## Solute carrier family 7 member 11 (Slc7a11) in Rattus norvegicus [A0A8I6AB70]

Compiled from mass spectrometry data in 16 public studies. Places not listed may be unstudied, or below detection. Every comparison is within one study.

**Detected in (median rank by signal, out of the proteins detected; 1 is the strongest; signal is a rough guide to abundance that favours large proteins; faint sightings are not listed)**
NR8383 cells  no. 1400 of 6000 (1 study)
cerebellar white matter  no. 2400 of 4900 (1 study)
hippocampus  no. 2400 of 4800 (7 studies, 1800 to 3500)
neocortex  no. 2200 of 3300 (1 study)
medial amygdala  no. 2800 of 4500 (1 study)
trigeminal ganglion  no. 3100 of 4800 (1 study)
cerebellum molecular layer  no. 3600 of 5100 (1 study)
frontal cortex  no. 4600 of 6700 (1 study)

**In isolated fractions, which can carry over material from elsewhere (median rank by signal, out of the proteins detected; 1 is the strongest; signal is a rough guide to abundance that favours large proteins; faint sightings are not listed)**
L6 myoblasts, membranes  no. 970 of 6200 (1 study)

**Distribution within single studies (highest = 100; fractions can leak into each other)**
angiotumoroids 100, microvascular fragment spheroids 25

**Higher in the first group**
angiotumoroid (tumor cells plus microvascular fragments) vs tumor cell spheroid — angiotumoroids of primary rat breast tumor cells co-cultured with adipose-derived microvascular fragments in low-attachment culture vs spheroids of primary rat breast tumor cells grown in low-attachment culture — quantified only in Angiotumoroid (n=4)
angiotumoroid (tumor cells plus microvascular fragments) vs microvascular fragment spheroid — angiotumoroids of primary rat breast tumor cells co-cultured with adipose-derived microvascular fragments in low-attachment culture vs spheroids of rat adipose-derived microvascular fragments grown in low-attachment culture — 4× (n=4)
NHE6 knockout vs wild type — hippocampus of 8.5-month-old male rats — 1.3× (n=7)
iE-DAP with CDX vs iE-DAP alone — rat alveolar macrophage NR8383 cells — 1.6× (n=4)

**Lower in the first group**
3 days of differentiation vs undifferentiated myoblasts — membrane-enriched fraction of rat L6 myoblast cell line differentiated into myotubes — 2.8× (n=3)
7-day myotubes vs undifferentiated myoblasts — membrane-enriched fraction of rat L6 myoblast cell line differentiated into myotubes — 4.8× (n=3)

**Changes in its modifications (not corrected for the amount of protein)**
S26 phosphorylation (D4ADU2): hyperosmotic stress vs untreated — differentiated rat L6 myotubes — 4.6× higher (n=3)